Serum response factor-binding protein 1 (Srfbp1) in Rattus norvegicus

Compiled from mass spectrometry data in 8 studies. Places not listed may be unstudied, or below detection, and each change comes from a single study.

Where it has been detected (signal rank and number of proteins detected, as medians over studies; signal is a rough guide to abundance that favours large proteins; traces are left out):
• R28 cells	no. 1600 of 4200 (1 study)
• heart primordium	no. 2700 of 7200 (1 study)
• INS-1 cells	no. 2400 of 5000 (1 study)
• INS-1 832/13 cells	no. 1900 of 3200 (1 study)
• primitive heart tube	no. 3400 of 7100 (1 study)
• cultured neuronal cells	no. 4000 of 6300 (1 study)
• INS-1E cells	no. 5400 of 10000 (1 study)
• neurointermediate lobe of pituitary	no. 5400 of 7800 (1 study)

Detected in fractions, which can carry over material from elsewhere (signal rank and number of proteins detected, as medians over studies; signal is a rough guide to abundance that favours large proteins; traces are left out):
• INS-1E cells, nucleus	no. 2300 of 9300 (1 study)

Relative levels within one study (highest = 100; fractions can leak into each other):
• fractions of INS-1E cells: nucleus 100, membranes 41, whole 20, cytoplasm 9

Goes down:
• membrane-enriched fraction of rat L6 myoblast cell line differentiated into myotubes | 3 days of differentiation vs undifferentiated myoblasts | 1.4-fold (n=3)
• membrane-enriched fraction of rat L6 myoblast cell line differentiated into myotubes | 7-day myotubes vs undifferentiated myoblasts | 1.4-fold (n=3)

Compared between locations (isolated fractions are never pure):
• Rattus norvegicus INS-1E cells | cytoplasm vs total lysate | 3.1-fold lower (n=3)
• Rattus norvegicus INS-1E cells | membrane fraction vs total lysate | 1.6-fold higher (n=3)
• Rattus norvegicus INS-1E cells | nucleus vs total lysate | 4.6-fold higher (n=3)